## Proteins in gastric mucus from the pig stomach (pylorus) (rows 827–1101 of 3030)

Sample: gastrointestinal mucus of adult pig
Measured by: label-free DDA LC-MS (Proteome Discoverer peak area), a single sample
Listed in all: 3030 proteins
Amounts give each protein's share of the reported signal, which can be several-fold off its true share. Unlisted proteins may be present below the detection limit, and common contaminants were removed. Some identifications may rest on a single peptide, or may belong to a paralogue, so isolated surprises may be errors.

rank,gene,accession,name,amount (ppm)
827,ACOT9,A0A480V3W7,Acyl-CoA thioesterase 9,140
828,PSMA1,F2Z5L7,Proteasome subunit alpha type,140
829,ITGB1,Q9GLP0,Integrin beta-1,140
830,ATP1B1,P05027,Sodium/potassium-transporting ATPase subunit beta-1,140
831,MGST2,A0A0K1TQQ0,Microsomal glutathione S-transferase 2,140
832,GMPPA,I3LUP1,Mannose-1-phosphate guanylyltransferase regulatory subunit alpha,140
833,NLRC3,F1RK41,NLR family CARD domain containing 3,130
834,MYOF,F1SC82,Myoferlin,130
835,IMPA1,A0A5G2Q9Z0,Inositol monophosphatase 1,130
836,LOC100624590,A0A287BG53,RNA helicase,130
837,TES,Q2QLE3,Testin,130
838,TXNDC5,A0A287ARZ1,Thioredoxin domain containing 5,130
839,EIF5,A0A286ZZV4,Uncharacterized protein,130
840,NUDT21,A0A286ZWI2,Cleavage and polyadenylation specificity factor subunit 5,130
841,IDE,A0A5G2R3M8,Insulin degrading enzyme,130
842,PDCD6IP,A0A287A5B4,BRO1 domain-containing protein,130
843,CLTA,A0A287BFJ2,Clathrin light chain,130
844,LGALS1,A0A286ZRI5,Galectin,130
845,IDH3A,A0A286ZQY6,Isocitrate dehydrogenase,130
846,SSR4,K7GK90,Signal sequence receptor subunit 4,130
847,PDXDC1,A0A5G2R089,Pyridoxal dependent decarboxylase domain containing 1,130
848,A0A5G2QDY6,A0A5G2QDY6,Uncharacterized protein,130
849,ARPC1B,B5APU6,Actin-related protein 2/3 complex subunit,130
850,RPS6KA3,A0A5G2R3B9,Ribosomal protein S6 kinase A3,130
851,ATP5ME,Q9MYT8,"ATP synthase F(0) complex subunit e, mitochondrial",130
852,ANP32B,A0A287B0V1,Uncharacterized protein,130
853,GPS1,A0A287BSE8,G protein pathway suppressor 1,130
854,RPL6,Q2YGT9,Large ribosomal subunit protein eL6,130
855,EIF3L,F1SKN5,Eukaryotic translation initiation factor 3 subunit L,130
856,RPL34,Q29223,Large ribosomal subunit protein eL34,130
857,FAM3B,F1SG67,Family with sequence similarity 3 member B,130
858,CDA,I3LAH9,Cytidine deaminase,130
859,FARSA,F1SD97,Phenylalanine--tRNA ligase alpha subunit,130
860,AOC1,Q9TRC7,Diamine oxidase [copper-containing],130
861,RDH11,F1SA24,Uncharacterized protein,130
862,COX6C,A1XQT2,Cytochrome c oxidase subunit 6C,130
863,PDLIM5,A0A287A1G4,PDZ and LIM domain 5,130
864,EHHADH,I3LJ48,Enoyl-CoA hydratase and 3-hydroxyacyl CoA dehydrogenase,120
865,TMED10,A0A286ZV95,Transmembrane emp24 domain-containing protein 10,120
866,MTARC2,A0A481BCG1,Mitochondrial amidoxime reducing component 2,120
867,SEPTIN11,A0A287AIN9,Septin 11,120
868,PAPSS1,A0A287A7F4,3'-phosphoadenosine 5'-phosphosulfate synthase 1,120
869,LRBA,A0A287A3N7,LPS responsive beige-like anchor protein,120
870,TMPRSS15,A0A287AAQ8,Enteropeptidase,120
871,RPS12,P46405,Small ribosomal subunit protein eS12,120
872,UGP2,A0A481C881,UTP--glucose-1-phosphate uridylyltransferase,120
873,KIF1B,A0A287B667,Kinesin family member 1B,120
874,DLST,A0A5G2QYJ3,"Dihydrolipoyllysine-residue succinyltransferase component of 2-oxoglutarate dehydrogenase complex, mitochondrial",120
875,IER3IP1,F1RZY2,Immediate early response 3 interacting protein 1,120
876,CPS1,A0A5K1VJQ6,Carbamoyl-phosphate synthase 1,120
877,CBR3,F1SGX4,Carbonyl reductase NADPH 3,120
878,ITGA6,K7GT68,Integrin subunit alpha 6,120
879,SHMT2,A0A5G2R9A2,Serine hydroxymethyltransferase 2,120
880,SLC5A10,A0A480PYY8,Phosphoribosyl pyrophosphate synthase-associated protein 2 isoform 1,120
881,PSMC3,A0A5G2Q9I2,"Proteasome 26S subunit, ATPase 3",120
882,HMCN1,A0A287BSS3,Hemicentin 1,120
883,TXNL1,A0A287AVP4,Thioredoxin like 1,120
884,RETSAT,F1SVB2,"All-trans-retinol 13,14-reductase",120
885,KARS,F1S458,Lysine--tRNA ligase,120
886,SNX2,A0A286ZUZ1,Sorting nexin 2,120
887,NT5DC1,K7GPB8,5'-nucleotidase domain containing 1,120
888,SPTBN2,A0A286ZNA8,"Spectrin beta chain, non-erythrocytic 2 isoform X2",120
889,SLC9A3R1,B8XH67,Na(+)/H(+) exchange regulatory cofactor NHE-RF,120
890,EIF3D,A0A5G2R9Q2,Uncharacterized protein,120
891,LGMN,F1SD69,Legumain,120
892,EIF4G1,I3LMH4,Eukaryotic translation initiation factor 4 gamma 1,120
893,DNAJB1,F1SCF5,J domain-containing protein,120
894,ALDH1A2,A0A5G2R5I9,Aldehyde dehydrogenase 1 family member A2,120
895,ALDH1B1,F1ST54,Aldehyde dehydrogenase 1 family member B1,120
896,FAM107A,I3LS93,Uncharacterized protein,120
897,RTN4,A0A5K1U735,Reticulon 4,120
898,PABPC4,F1SV06,Polyadenylate-binding protein,120
899,SAR1B,Q5PYH3,Small COPII coat GTPase SAR1B,120
900,RAB25,A0A287BR95,"RAB25, member RAS oncogene family",120
901,BPHL,A0A5G2R9J7,Uncharacterized protein,120
902,NDUFA2,F1RGE3,NADH dehydrogenase [ubiquinone] 1 alpha subcomplex subunit 2,110
903,GPA33,A0A5G2R872,Glycoprotein A33,110
904,HIST2H2AB,F2Z5L6,Histone H2A,110
905,MYO1E,A0A287BEA3,Myosin IE,110
906,TRIM25,K7GR70,Tripartite motif containing 25,110
907,NOP58,A0A5G2R6I6,NOP58 ribonucleoprotein,110
908,MTTP,A0A5G2R2S8,Microsomal triglyceride transfer protein large subunit,110
909,DCPS,Q8MIZ3,m7GpppX diphosphatase,110
910,UGGT1,A0A287B9Y1,UDP-glucose glycoprotein glucosyltransferase 1,110
911,RACK1,P63246,Small ribosomal subunit protein RACK1,110
912,PTS,F1SM93,6-pyruvoyl tetrahydrobiopterin synthase,110
913,DPYSL2,A0A287BD54,Dihydropyrimidinase like 2,110
914,EEF1B,P29412,Elongation factor 1-beta,110
915,TXNRD1,A0A5G2RAB5,"Thioredoxin reductase 1, cytoplasmic",110
916,HNMT,A0A287AA45,Histamine N-methyltransferase isoform 1,110
917,LLGL2,A0A5G2QEN0,LLGL scribble cell polarity complex component 2,110
918,AGPS,A0A5G2RN87,Alkylglycerone phosphate synthase,110
919,ACOT4,A0A286ZVQ0,Acyl-CoA thioesterase 4,110
920,MYO6,A0A5G2QMG4,Unconventional myosin-VI,110
921,DDX17,A0A286ZLI8,DEAD-box helicase 17,110
922,EIF5A,A0A286ZUV8,Uncharacterized protein,110
923,SRPRA,A0A5G2QKU7,SRP receptor subunit alpha,110
924,LRPPRC,I3LIC2,Leucine rich pentatricopeptide repeat containing,110
925,SYNCRIP,A0A287BGU5,Synaptotagmin binding cytoplasmic RNA interacting protein,110
926,GMFB,I3L5V7,Glia maturation factor,110
927,LAMP1,F1RN44,Uncharacterized protein,110
928,FER1L6,A0A287ARP5,Fer-1 like family member 6,110
929,CAPRIN1,A0A287BHR0,Cell cycle associated protein 1,110
930,LSM3,F2Z5S4,U6 snRNA-associated Sm-like protein LSm3,110
931,KIF5B,F1RWC5,Kinesin-like protein,110
932,EMC1,A0A5G2QQ04,ER membrane protein complex subunit 1,110
933,EIF4E2,A0A287AP19,Eukaryotic translation initiation factor 4E family member 2,110
934,RALY,A0A286ZYT0,RALY heterogeneous nuclear ribonucleoprotein,110
935,CTSB,A1E295,Cathepsin B,110
936,TMOD3,A0A287A5S6,Uncharacterized protein,110
937,NDUFA5,A0A5G2QYE9,NADH:ubiquinone oxidoreductase subunit A5,110
938,NAPA,F1RLB5,NSF attachment protein alpha,110
939,CTH,F1S9N9,Cystathionine gamma-lyase,110
940,H2AFY,A0A287A402,H2A histone family member Y,110
941,DLD,A0A5G2QGG6,"Dihydrolipoyl dehydrogenase, mitochondrial",110
942,DBI,P12026,Acyl-CoA-binding protein,110
943,ARL1,Q52NJ5,ADP ribosylation factor like GTPase 1,110
944,A0A5G2REG7,A0A5G2REG7,Protein S100,100
945,ACSS1,A0A287B7Q9,"Acetyl-coenzyme A synthetase 2-like, mitochondrial isoform 1",100
946,RRAS2,A0A5G2QI85,Uncharacterized protein,100
947,HEBP1,Q5ISC6,Heme-binding protein 1,100
948,SLC25A24,F6Q4L6,Uncharacterized protein,100
949,UAP1,A0A480KKH4,UDP-N-acetylglucosamine pyrophosphorylase 1,100
950,LOC100513346,A0A5G2RCN1,Coronin,100
951,RTCB,F2Z5V0,tRNA-splicing ligase RtcB homolog,100
952,APOH,A0A5G2R1G7,Apolipoprotein H,100
953,MYO1D,A0A287ARN5,Myosin ID,100
954,IDH3B,Q1G1K7,Isocitrate dehydrogenase,100
955,PLIN3,A0A287BN49,Perilipin,100
956,SNRPG,F2Z5V2,Small nuclear ribonucleoprotein G,100
957,CHORDC1,A0A5G2RFG4,Cysteine and histidine-rich domain-containing protein 1,100
958,ATP6V0C,A0A5G2QWF0,Uncharacterized protein,100
959,LAMP2,K7GQM7,Uncharacterized protein,100
960,BAIAP2L1,A0A5G2QJT0,BAI1 associated protein 2 like 1,100
961,CORO1C,F1RGA9,Coronin,100
962,GNA11,A0A5G2Q9M6,Guanine nucleotide-binding protein subunit alpha-11,100
963,UQCRQ,F1RI18,Ubiquinol-cytochrome c reductase complex III subunit VII,100
964,STOML2,A0A5G2RMK5,Stomatin like 2,100
965,LHPP,A0A480STU2,Phospholysine phosphohistidine inorganic pyrophosphate phosphatase,100
966,CLU,Q29549,Clusterin,100
967,DNAJC10,A0A480VPL1,DnaJ heat shock protein family (Hsp40) member C10,100
968,ETFB,A0A5G2R0H0,Electron transfer flavoprotein subunit beta,100
969,DHDH,Q9TV69,"Trans-1,2-dihydrobenzene-1,2-diol dehydrogenase",100
970,AP2A1,I3LK24,AP-2 complex subunit alpha,100
971,HNRNPC,I3LK71,Heterogeneous nuclear ribonucleoproteins C1/C2 isoform X1,100
972,RBKS,A0A5G2RG09,Ribokinase,100
973,ETHE1,F1RMV5,ETHE1 persulfide dioxygenase,100
974,EIF6,I3L8I5,Eukaryotic translation initiation factor 6,100
975,USP9X,A0A287ACW6,Putative ubiquitin carboxyl-terminal hydrolase FAF-X isoform 4,100
976,MYO1B,A0A5G2QDQ8,Myosin IB,100
977,EPB41L1,A0A287B4Z4,FERM domain-containing protein,100
978,TC2N,F1SD88,Tandem C2 domains nuclear protein isoform 1,100
979,M6PR,A0A480WYK9,Cation-dependent mannose-6-phosphate receptor isoform 1,100
980,MPP1,K7GP41,55 kDa erythrocyte membrane protein isoform 1,100
981,ATP8B1,A0A287AYE7,ATPase phospholipid transporting 8B1,99
982,TJP1,F1SNQ1,Tight junction protein 1,99
983,NUCB2,A0A5G2RI19,Uncharacterized protein,99
984,MX1,K7GKN2,Interferon-induced GTP-binding protein Mx1,99
985,VSIG2,F1S799,V-set and immunoglobulin domain containing 2,99
986,TOR1AIP2,A0A287A1G9,Torsin 1A interacting protein 2,99
987,SRSF6,A0A5G2QSE6,Uncharacterized protein,99
988,P35479,P35479,Leukocyte cysteine proteinase inhibitor 1,99
989,OTUB1,C5H0C6,Ubiquitin thioesterase,98
990,ATL3,A0A5G2QCA3,Atlastin GTPase 3,98
991,GALK2,A0A286ZPC6,Galactokinase 2,98
992,ACAA2,D0G0B3,"3-ketoacyl-CoA thiolase, mitochondrial",98
993,ITGB4,A0A5G2QY83,Integrin subunit beta 4,97
994,CLPTM1,A0A5G2QHL1,CLPTM1 regulator of GABA type A receptor forward trafficking,97
995,NCCRP1,I3LR13,Non-specific cytotoxic cell receptor protein 1 homolog (zebrafish),97
996,EDC4,F1S2J4,Enhancer of mRNA decapping 4,96
997,ABRAXAS2,F1SDP0,"Abraxas 2, BRISC complex subunit",96
998,ATP5F1D,A0A286ZYL7,"ATP synthase subunit delta, mitochondrial",96
999,GNAI3,Q06AS8,G protein subunit alpha i3,96
1000,UBQLN1,A0A287A8H1,Ubiquilin 1,96
1001,GNPNAT1,F1SFE4,Glucosamine 6-phosphate N-acetyltransferase,96
1002,TM4SF4,F1SJP1,Transmembrane 4 L six family member 4,95
1003,TAB1,A0A5G2R0S4,TGF-beta activated kinase 1 (MAP3K7) binding protein 1,95
1004,HK1,A0A287A1G6,Uncharacterized protein,95
1005,CORO2A,F1SSG3,Coronin,95
1006,LRRC59,I3L9M7,Leucine rich repeat containing 59,94
1007,MANF,A0A287A2R1,Uncharacterized protein,94
1008,DYNLRB1,A0A287AAM0,Dynein light chain roadblock,94
1009,RPL19,F2Z546,Ribosomal protein L19,94
1010,CLPP,A0A286ZRL1,ATP-dependent Clp protease proteolytic subunit,94
1011,A0A5G2QCF0,A0A5G2QCF0,Trans-Golgi network integral membrane protein 2,93
1012,NDUFS6,F1S031,"NADH dehydrogenase [ubiquinone] iron-sulfur protein 6, mitochondrial",93
1013,PSMA7,A0A287AT18,Proteasome subunit alpha type,93
1014,ERGIC1,A0A5G2QRC0,Endoplasmic reticulum-golgi intermediate compartment 1,93
1015,TOP1,I3LHM3,DNA topoisomerase I,92
1016,PRPS1,A0A5G2QV35,Uncharacterized protein,92
1017,OLA1,A0A5G2RH83,Obg like ATPase 1,92
1018,UGT2A3,A0A287A697,UDP-glucuronosyltransferase,92
1019,RPL18A,A0A287APR1,60S ribosomal protein L18a,92
1020,PEPD,I3LR43,Peptidase D,92
1021,BCAT2,F1RL81,"Branched-chain-amino-acid aminotransferase, mitochondrial",91
1022,EPB41,F1STL6,Erythrocyte membrane protein band 4.1,91
1023,HIBCH,A0A5G2REV7,3-hydroxyisobutyryl-CoA hydrolase,91
1024,BCHE,P32752,Cholinesterase,91
1025,MAPRE1,F6Q3L0,Microtubule associated protein RP/EB family member 1,91
1026,CSDE1,A0A287B2T9,Cold shock domain containing E1,91
1027,PZP,I3LQ17,Uncharacterized protein,90
1028,QSOX1,F1S682,Sulfhydryl oxidase,90
1029,VARS,A0A287BPW4,GST C-terminal domain-containing protein,90
1030,NDUFB11,A0A287BMW6,NADH:ubiquinone oxidoreductase subunit B11,90
1031,MRPS12,A0A287BL95,"28S ribosomal protein S12, mitochondrial",90
1032,CPNE3,A0A287BL47,Copine 3,90
1033,MATR3,A0A286ZY21,Uncharacterized protein,90
1034,IARS,A0A287A4W5,"Isoleucine--tRNA ligase, cytoplasmic",90
1035,ETFDH,A0A5G2QM65,"Electron transfer flavoprotein-ubiquinone oxidoreductase, mitochondrial",90
1036,GHITM,F1SEQ3,Growth hormone-inducible transmembrane protein,90
1037,SNX5,A0A287A6M6,PX domain-containing protein,89
1038,A0A287AEV6,A0A287AEV6,Uncharacterized protein,89
1039,UBQLN2,A0A286ZWA5,Ubiquilin 2,89
1040,NOP56,F1S895,NOP56 ribonucleoprotein,89
1041,ITGA3,F1RT62,Integrin subunit alpha 3,89
1042,ISOC1,F1RKJ9,Isochorismatase domain containing 1,89
1043,SACM1L,I3LJB6,Phosphatidylinositide phosphatase SAC1 isoform 1,89
1044,HNRNPA0,A0A5G2QSH2,Heterogeneous nuclear ribonucleoprotein A0,89
1045,UBE2M,A0A287BNE4,Ubiquitin conjugating enzyme E2 M,89
1046,ACADSB,F1SED0,Acyl-CoA dehydrogenase short/branched chain,89
1047,FHL2,A0A287AH53,Four and a half LIM domains 2,89
1048,SEC61B,A0A287BMU4,Protein transport protein Sec61 subunit beta,89
1049,SRSF4,A0A287BH67,Serine and arginine rich splicing factor 4,89
1050,EDF1,A0A5G2QM16,Endothelial differentiation related factor 1,89
1051,GBF1,F1S8S9,Golgi brefeldin A resistant guanine nucleotide exchange factor 1,89
1052,CD151,K7GNP3,CD151 molecule (Raph blood group),88
1053,EIF3G,F1S3I3,Eukaryotic translation initiation factor 3 subunit G,88
1054,ERMP1,F1SMM0,Endoplasmic reticulum metallopeptidase 1,88
1055,BCKDHA,F1RHA0,2-oxoisovalerate dehydrogenase subunit alpha,88
1056,PCBD2,I3LUU1,Uncharacterized protein,88
1057,HNRNPH3,A0A287A6R2,Heterogeneous nuclear ribonucleoprotein H3,87
1058,TAP1,A0A5G2RAR7,"Transporter 1, ATP binding cassette subfamily B member",87
1059,LOC100524873,F1S3W0,Cytochrome b-c1 complex subunit 6,87
1060,MAT2A,I3LJR6,S-adenosylmethionine synthase,87
1061,PSPC1,F1RN28,Paraspeckle component 1,87
1062,CHCHD6,A0A287A8F8,MICOS complex subunit,87
1063,RPL22,A0A5G2QFP8,60S ribosomal protein L22,87
1064,PCYT2,A0A287AL59,Ethanolamine-phosphate cytidylyltransferase isoform 1,86
1065,CPOX,F1SK95,Uncharacterized protein,86
1066,HMGB1,A0A287BFU3,High mobility group protein B1,86
1067,CALD1,A0A286ZUH0,Caldesmon 1,86
1068,SHMT1,A0A287AIN1,Serine hydroxymethyltransferase 1,86
1069,DDX5,A0A286ZU00,DEAD-box helicase 5,86
1070,ARFIP1,A0A287A4N1,ADP ribosylation factor interacting protein 1,86
1071,NUDT5,F1RUP7,Nudix hydrolase 5,86
1072,USO1,A0A5G2R5V7,USO1 vesicle transport factor,86
1073,DHX15,F1S5A8,Pre-mRNA-splicing factor ATP-dependent RNA helicase DHX15,85
1074,ABCD3,A0A5G2Q7A9,ATP binding cassette subfamily D member 3,85
1075,MRPL3,A0A140UHW4,Large ribosomal subunit protein uL3m,85
1076,PSMD13,F1RGC9,"Proteasome 26S subunit, non-ATPase 13",85
1077,ENO2,A0A287ANH6,Enolase 2,85
1078,ADK,A0A5G2RCX2,Adenosine kinase,85
1079,FBL,I3L5T3,Fibrillarin,85
1080,MOB1A,A0A287AXK4,MOB kinase activator 1A,85
1081,CP,A0A5G2QW05,Ceruloplasmin,84
1082,ACTR10,I3LHK5,Actin-related protein 10,84
1083,RBMX,F1RQ90,RNA binding motif protein X-linked,84
1084,ACSL3,A0A287A6M3,Acyl-CoA synthetase long chain family member 3,84
1085,ATP2B1,A0A287BTK2,Calcium-transporting ATPase,84
1086,ILVBL,F1SAN6,Acetolactate synthase-like protein isoform X2,84
1087,ENO3,F1RFY2,Beta-enolase,84
1088,CAPN5,F1SUK6,Calpain 5,84
1089,PSMC1,F2Z5J1,26S protease regulatory subunit 4,84
1090,TM9SF4,A0A287BSC9,Transmembrane 9 superfamily member,83
1091,PFDN6,F1RZT2,Prefoldin subunit 6,83
1092,SAP18,A0A480ULF1,Histone deacetylase complex subunit SAP18,83
1093,GSDMD,A0A287AI95,Gasdermin D,83
1094,A0A480RQR3,A0A480RQR3,Arylamine N-acetyltransferase 1 isoform b,83
1095,RPS17,Q6QAP7,Small ribosomal subunit protein eS17,83
1096,PA2G4,A0A286ZYQ6,Proliferation-associated 2G4,82
1097,EIF4A3,A6M931,Eukaryotic initiation factor 4A-III,82
1098,AP3D1,M3VK02,AP-3 complex subunit delta-1 isoform 3,82
1099,RNH1,P10775,Ribonuclease inhibitor,82
1100,TPT1,P61288,Translationally-controlled tumor protein,82
1101,ANO10,F1SRD2,Anoctamin,81